**CG8177 – Anion exchange protein in Drosophila melanogaster [Q8IQD6]**

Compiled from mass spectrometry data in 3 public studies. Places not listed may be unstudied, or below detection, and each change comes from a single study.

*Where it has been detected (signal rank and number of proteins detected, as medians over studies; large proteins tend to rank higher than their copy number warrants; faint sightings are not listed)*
- midgut [#1100 of 2400 (1 study)]
- head [#2000 of 5300 (1 study)]
- S2R+ cells [#2400 of 4200 (1 study)]

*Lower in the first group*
- Fl(2)d knockdown vs lacZ control knockdown — Drosophila S2R+ cells — 2.1× (n=4)
- Virilizer knockdown vs lacZ control knockdown — Drosophila S2R+ cells — 1.7× (n=4)